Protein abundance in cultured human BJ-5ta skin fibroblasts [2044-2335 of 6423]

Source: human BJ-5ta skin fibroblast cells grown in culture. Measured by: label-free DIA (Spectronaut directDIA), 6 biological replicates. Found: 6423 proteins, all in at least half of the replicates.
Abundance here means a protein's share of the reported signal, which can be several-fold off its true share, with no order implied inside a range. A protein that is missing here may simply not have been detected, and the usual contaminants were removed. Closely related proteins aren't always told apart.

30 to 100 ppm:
AAAS (Aladin); AACS (Acetoacetyl-CoA synthetase); AARSD1 (Alanyl-tRNA editing protein Aarsd1); AASDHPPT (L-aminoadipate-semialdehyde dehydrogenase-phosphopantetheinyl transferase); ABCD3 (ATP-binding cassette sub-family D member 3); ABHD14B (Putative protein-lysine deacylase ABHD14B); ACTR5 (Actin-related protein 5); ADAM9 (Disintegrin and metalloproteinase domain-containing protein 9); ADNP (Activity-dependent neuroprotector homeobox protein); AGA (N(4)-(beta-N-acetylglucosaminyl)-L-asparaginase); AKAP13 (A-kinase anchor protein 13); AKT1 (RAC-alpha serine/threonine-protein kinase); ALDH1B1 (Aldehyde dehydrogenase X, mitochondrial); ALDH2 (Aldehyde dehydrogenase, mitochondrial); ANKHD1 (Ankyrin repeat and KH domain-containing protein 1); ANKRD17 (Ankyrin repeat domain-containing protein 17); AP2S1 (AP-2 complex subunit sigma); AP3M1 (AP-3 complex subunit mu-1); ARFGEF1 (Brefeldin A-inhibited guanine nucleotide-exchange protein 1).
ARFRP1 (ADP-ribosylation factor-related protein 1); ARHGAP17 (Rho GTPase-activating protein 17); ARHGAP29 (Rho GTPase-activating protein 29); ARPP19 (cAMP-regulated phosphoprotein 19); ASAP1 (Arf-GAP with SH3 domain, ANK repeat and PH domain-containing protein 1); ATG7 (Ubiquitin-like modifier-activating enzyme ATG7); ATP2B1 (Plasma membrane calcium-transporting ATPase 1); ATP2C1 (Calcium-transporting ATPase type 2C member 1); ATP5IF1 (ATPase inhibitor, mitochondrial); ATP5MG (ATP synthase F(0) complex subunit g, mitochondrial); ATP6V1G1 (V-type proton ATPase subunit G 1); ATP6V1H (V-type proton ATPase subunit H); BCAS2 (Pre-mRNA-splicing factor SPF27); BMS1 (Ribosome biogenesis protein BMS1 homolog); BRD4 (Bromodomain-containing protein 4); BUD31 (Protein BUD31 homolog); CAB39 (Calcium-binding protein 39); CAPG (Macrophage-capping protein); CASP3 (Caspase-3).
CC2D1A (Coiled-coil and C2 domain-containing protein 1A); CCN2 (CCN family member 2); CD274 (Programmed cell death 1 ligand 1); CD2AP (CD2-associated protein); CHMP1A (Charged multivesicular body protein 1a); CIAPIN1 (Anamorsin); CIP2A (Protein CIP2A); CIT (Citron Rho-interacting kinase); CLEC3B (Tetranectin); CLPTM1 (Putative lipid scramblase CLPTM1); CMBL (Carboxymethylenebutenolidase homolog); COASY (Bifunctional coenzyme A synthase); COL3A1 (Collagen alpha-1(III) chain); COL5A2 (Collagen alpha-2(V) chain); COPS8 (COP9 signalosome complex subunit 8); COX6C (Cytochrome c oxidase subunit 6C); CPT1A (Carnitine O-palmitoyltransferase 1, liver isoform); CSNK1A1 (Casein kinase I isoform alpha); CTBP2 (C-terminal-binding protein 2).
CTNNBL1 (Beta-catenin-like protein 1); CTR9 (RNA polymerase-associated protein CTR9 homolog); CTSA (Lysosomal protective protein); CTTNBP2NL (CTTNBP2 N-terminal-like protein); CUL1 (Cullin-1); CYB5A (Cytochrome b5); CYC1 (Cytochrome c1, heme protein, mitochondrial); CYRIB (CYFIP-related Rac1 interactor B); DCK (Deoxycytidine kinase); DDX56 (Probable ATP-dependent RNA helicase DDX56); DGKA (Diacylglycerol kinase alpha); DIMT1 (Dimethyladenosine transferase); DLGAP5 (Disks large-associated protein 5); DOHH (Deoxyhypusine hydroxylase); DR1 (Protein Dr1); DRAP1 (Dr1-associated corepressor); DYNLT1 (Dynein light chain Tctex-type 1); ECH1 (Delta(3,5)-Delta(2,4)-dienoyl-CoA isomerase, mitochondrial); ECHDC1 (Ethylmalonyl-CoA decarboxylase).
ECM1 (Extracellular matrix protein 1); EFEMP2 (EGF-containing fibulin-like extracellular matrix protein 2); EIF2B5 (Translation initiation factor eIF2B subunit epsilon); EMILIN1 (EMILIN-1); ENO2 (Gamma-enolase); ENPP1 (Ectonucleotide pyrophosphatase/phosphodiesterase family member 1); ENSP00000352581.6; ENSP00000383274.2; ENSP00000396024.1; ENSP00000423325.1; ENSP00000485630.2; ENSP00000499937.1; ERAP1 (Endoplasmic reticulum aminopeptidase 1); ERLIN1 (Erlin-1); EXOC3 (Exocyst complex component 3); EXOC8 (Exocyst complex component 8); EXOSC2 (Exosome complex component RRP4); FHOD1 (FH1/FH2 domain-containing protein 1); FYCO1 (FYVE and coiled-coil domain-containing protein 1).
GADD45GIP1 (Large ribosomal subunit protein mL64); GAMT (Guanidinoacetate N-methyltransferase); GATAD2A (Transcriptional repressor p66-alpha); GATAD2B (Transcriptional repressor p66-beta); GCC2 (GRIP and coiled-coil domain-containing protein 2); GIT2 (ARF GTPase-activating protein GIT2); GMPR2 (GMP reductase 2); GNPNAT1 (Glucosamine 6-phosphate N-acetyltransferase); GREM1 (Gremlin-1); GRIPAP1 (GRIP1-associated protein 1); GRSF1 (G-rich sequence factor 1); GSDMD (Gasdermin-D); GTF2F1 (General transcription factor IIF subunit 1); HAGH (Hydroxyacylglutathione hydrolase, mitochondrial); HEBP2 (Heme-binding protein 2); HM13 (Signal peptide peptidase); HMBS (Porphobilinogen deaminase); HMGB3 (High mobility group protein B3); HOMER3 (Homer protein homolog 3).
HSPA14 (Heat shock 70 kDa protein 14); IK (Protein Red); ILKAP (Integrin-linked kinase-associated serine/threonine phosphatase 2C); ILVBL (2-hydroxyacyl-CoA lyase 2); IRGQ (Immunity-related GTPase family Q protein); IST1 (IST1 homolog); ITGA1 (Integrin alpha-1); ITPR3 (Inositol 1,4,5-trisphosphate-gated calcium channel ITPR3); IVD (Isovaleryl-CoA dehydrogenase, mitochondrial); KANK1 (KN motif and ankyrin repeat domain-containing protein 1); KIF2C (Kinesin-like protein KIF2C); LAMTOR1 (Ragulator complex protein LAMTOR1); LARP4 (La-related protein 4); LARP4B (La-related protein 4B); LARP7 (La-related protein 7); LIG1 (DNA ligase 1); LOX (Protein-lysine 6-oxidase); LSM12 (Protein LSM12); LSM6 (U6 snRNA-associated Sm-like protein LSm6).
LSS (Lanosterol synthase); LUC7L3 (Luc7-like protein 3); LYN (Tyrosine-protein kinase Lyn); MAD2L1 (Mitotic spindle assembly checkpoint protein MAD2A); MAP1S (Microtubule-associated protein 1S); MAVS (Mitochondrial antiviral-signaling protein); MCRIP1 (Mapk-regulated corepressor-interacting protein 1); ME2 (NAD-dependent malic enzyme, mitochondrial); MEMO1 (Protein MEMO1); MGAT1 (Alpha-1,3-mannosyl-glycoprotein 2-beta-N-acetylglucosaminyltransferase); MPHOSPH10 (U3 small nucleolar ribonucleoprotein protein MPP10); MRPS22 (Small ribosomal subunit protein mS22); MSRA (Mitochondrial peptide methionine sulfoxide reductase); MTA1 (Metastasis-associated protein MTA1); MTCH1 (Mitochondrial carrier homolog 1); MTOR (Serine/threonine-protein kinase mTOR); MTR (Methionine synthase); MYCBP (c-Myc-binding protein); MYO10 (Unconventional myosin-X).
NAA16 (N-alpha-acetyltransferase 16, NatA auxiliary subunit); NAA25 (N-alpha-acetyltransferase 25, NatB auxiliary subunit); NAPRT (Nicotinate phosphoribosyltransferase); NCSTN (Nicastrin); NDC80 (Kinetochore protein NDC80 homolog); NDUFA10 (NADH dehydrogenase [ubiquinone] 1 alpha subcomplex subunit 10, mitochondrial); NDUFA4 (Cytochrome c oxidase subunit NDUFA4); NDUFA5 (NADH dehydrogenase [ubiquinone] 1 alpha subcomplex subunit 5); NDUFA8 (NADH dehydrogenase [ubiquinone] 1 alpha subcomplex subunit 8); NDUFS8 (NADH dehydrogenase [ubiquinone] iron-sulfur protein 8, mitochondrial); NEDD4 (E3 ubiquitin-protein ligase NEDD4); NIFK (MKI67 FHA domain-interacting nucleolar phosphoprotein); NIT1 (Deaminated glutathione amidase); NOSIP (Nitric oxide synthase-interacting protein); NT5C2 (Cytosolic purine 5'-nucleotidase); NUDCD3 (NudC domain-containing protein 3); NUP188 (Nucleoporin NUP188); NUP62 (Nuclear pore glycoprotein p62); NXN (Nucleoredoxin).
PAF1 (RNA polymerase II-associated factor 1 homolog); PAPOLA (Poly(A) polymerase alpha); PCM1 (Pericentriolar material 1 protein); PDCL3 (Phosducin-like protein 3); PDS5B (Sister chromatid cohesion protein PDS5 homolog B); PELO (Protein pelota homolog); PGP (Glycerol-3-phosphate phosphatase); PKN2 (Serine/threonine-protein kinase N2); PLAUR (Urokinase plasminogen activator surface receptor); PLBD2 (Putative phospholipase B-like 2); PLCG1 (1-phosphatidylinositol 4,5-bisphosphate phosphodiesterase gamma-1); PMVK (Phosphomevalonate kinase); POLD2 (DNA polymerase delta subunit 2); POLR1C (DNA-directed RNA polymerases I and III subunit RPAC1); POLR2C (DNA-directed RNA polymerase II subunit RPB3); PPA2 (Inorganic pyrophosphatase 2, mitochondrial); PPIH (Peptidyl-prolyl cis-trans isomerase H); PPIL4 (Peptidyl-prolyl cis-trans isomerase-like 4); PPP2CA (Serine/threonine-protein phosphatase 2A catalytic subunit alpha isoform).
PPP2R5E (Serine/threonine-protein phosphatase 2A 56 kDa regulatory subunit epsilon isoform); PPP6R1 (Serine/threonine-protein phosphatase 6 regulatory subunit 1); PRCP (Lysosomal Pro-X carboxypeptidase); PRKRA (Interferon-inducible double-stranded RNA-dependent protein kinase activator A); PRPSAP2 (Phosphoribosyl pyrophosphate synthase-associated protein 2); PSME4 (Proteasome activator complex subunit 4); PSMG1 (Proteasome assembly chaperone 1); PSPH (Phosphoserine phosphatase); PTGS2 (Prostaglandin G/H synthase 2); PTPN12 (Tyrosine-protein phosphatase non-receptor type 12); PWP2 (Periodic tryptophan protein 2 homolog); PXDN (Peroxidasin homolog); PYCARD (Apoptosis-associated speck-like protein containing a CARD); PYM1 (Partner of Y14 and mago); RAB13 (Ras-related protein Rab-13); RAB34 (Ras-related protein Rab-34); RABL6 (Rab-like protein 6); RBMS1 (RNA-binding motif, single-stranded-interacting protein 1); RBPMS (RNA-binding protein with multiple splicing).
RBX1 (E3 ubiquitin-protein ligase RBX1); REEP5 (Receptor expression-enhancing protein 5); RFTN1 (Raftlin); RHEB (GTP-binding protein Rheb); RMDN1 (Regulator of microtubule dynamics protein 1); RNASEH2A (Ribonuclease H2 subunit A); RNF114 (E3 ubiquitin-protein ligase RNF114); RNF20 (E3 ubiquitin-protein ligase BRE1A); RNF40 (E3 ubiquitin-protein ligase BRE1B); RPE (Ribulose-phosphate 3-epimerase); RPL36AL (Ribosomal protein eL42-like); RPRD1B (Regulation of nuclear pre-mRNA domain-containing protein 1B); RRP1B (Ribosomal RNA processing protein 1 homolog B); SAFB2 (Scaffold attachment factor B2); SCARB2 (Lysosome membrane protein 2); SDHB (Succinate dehydrogenase [ubiquinone] iron-sulfur subunit, mitochondrial); SEH1L (Nucleoporin SEH1); SELENBP1 (Methanethiol oxidase); SEPHS1 (Selenide, water dikinase 1).
SETD7 (Histone-lysine N-methyltransferase SETD7); SF3B4 (Splicing factor 3B subunit 4); SF3B5 (Splicing factor 3B subunit 5); SF3B6 (Splicing factor 3B subunit 6); SHROOM3 (Protein Shroom3); SKIC8 (Superkiller complex protein 8); SLC12A4 (Solute carrier family 12 member 4); SLC7A1 (High affinity cationic amino acid transporter 1); SLIRP (SRA stem-loop-interacting RNA-binding protein, mitochondrial); SMAD3 (Mothers against decapentaplegic homolog 3); SMARCC1 (SWI/SNF complex subunit SMARCC1); SMARCE1 (SWI/SNF-related matrix-associated actin-dependent regulator of chromatin subfamily E member 1); SNRPB2 (U2 small nuclear ribonucleoprotein B''); SNRPC (U1 small nuclear ribonucleoprotein C); SNX18 (Sorting nexin-18); SPART (Spartin); SPTLC2 (Serine palmitoyltransferase 2); SRA1 (Steroid receptor RNA activator 1); SRPK2 (SRSF protein kinase 2).
STAT2 (Signal transducer and activator of transcription 2); STK10 (Serine/threonine-protein kinase 10); STRN3 (Striatin-3); STRN4 (Striatin-4); STX7 (Syntaxin-7); SUCLG1 (Succinate--CoA ligase [ADP/GDP-forming] subunit alpha, mitochondrial); SYAP1 (Synapse-associated protein 1); SYNJ1 (Synaptojanin-1); SYNM (Synemin); TBC1D13 (TBC1 domain family member 13); TBCC (Tubulin-specific chaperone C); TBCE (Tubulin-specific chaperone E); TCEAL3 (Transcription elongation factor A protein-like 3); TIMM13 (Mitochondrial import inner membrane translocase subunit Tim13); TIMM29 (Mitochondrial import inner membrane translocase subunit Tim29); TK1 (Thymidine kinase, cytosolic); TMEM33 (Transmembrane protein 33); TOM1 (Target of Myb1 membrane trafficking protein); TOR1AIP2 (Torsin-1A-interacting protein 2).
TOR4A (Torsin-4A); TP53I3 (Quinone oxidoreductase PIG3); TPMT (Thiopurine S-methyltransferase); TRHDE (Thyrotropin-releasing hormone-degrading ectoenzyme); TRIM16 (Tripartite motif-containing protein 16); TRIP10 (Cdc42-interacting protein 4); UBA5 (Ubiquitin-like modifier-activating enzyme 5); UBAP2 (Ubiquitin-associated protein 2); UBE2L6 (Ubiquitin/ISG15-conjugating enzyme E2 L6); UBE3C (Ubiquitin-protein ligase E3C); UBE4A (Ubiquitin conjugation factor E4 A); UBFD1 (Ubiquitin domain-containing protein UBFD1); UBL5 (Ubiquitin-like protein 5); UBXN7 (UBX domain-containing protein 7); UCK2 (Uridine-cytidine kinase 2); UQCRB (Cytochrome b-c1 complex subunit 7); USP39 (Ubiquitin carboxyl-terminal hydrolase 39); VAC14 (Protein VAC14 homolog); VAMP3 (Vesicle-associated membrane protein 3).
VPS13C (Intermembrane lipid transfer protein VPS13C); WASHC4 (WASH complex subunit 4); WDR18 (WD repeat-containing protein 18); WDR36 (WD repeat-containing protein 36); WDR82 (WD repeat-containing protein 82); WIPF1 (WAS/WASL-interacting protein family member 1); XRCC1 (DNA repair protein XRCC1).